## unc-59 Septin, Caenorhabditis elegans

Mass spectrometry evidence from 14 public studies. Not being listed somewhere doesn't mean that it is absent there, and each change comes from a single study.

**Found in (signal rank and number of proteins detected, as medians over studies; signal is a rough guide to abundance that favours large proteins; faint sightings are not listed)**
whole animal | rank 2600 of 5500 (2 studies, 2500 to 2600)
young adult | rank 2600 of 5200 (2 studies, 2500 to 2800)
whole organism | rank 2700 of 5200 (2 studies, 2600 to 2800)
whole body | rank 2900 of 5100 (3 studies, 1700 to 3500)

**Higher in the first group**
adult day 10 vs adult day 5, in single whole adult Caenorhabditis elegans worms: quantified only in Day 10 (n=10)
lin-52(n771) mutant vs wild type, both mock-treated, in whole L1 larvae of Caenorhabditis elegans: 1.6-fold (n=5)
lin-52(n771) mutant vs wild type, both UV-B irradiated (60 mJ/cm2, 6 h), in whole L1 larvae of Caenorhabditis elegans: 1.5-fold (n=5)
day 6 vs day 0, wild type, in insoluble protein aggregates from Caenorhabditis elegans: 7.1-fold (n=3)
day 5 vs day 1 of adulthood, wild type, in whole adult C. elegans worms: 2-fold (n=4)
day 15 vs day 1 of adulthood, wild type, in whole adult C. elegans worms: 2.8-fold (n=4)
200 µg/mL silica nanoparticles vs water mock control, in whole 4-day-old adult Caenorhabditis elegans EG1285 unc-47p::GFP GABAergic reporter worms: 1.5-fold (n=6)
cisplatin (300 ug/ml, 6 h) vs untreated, in sek-1 mutants, in 1-day-old adult Caenorhabditis elegans sek-1 mutant worms: 1.4-fold (n=4)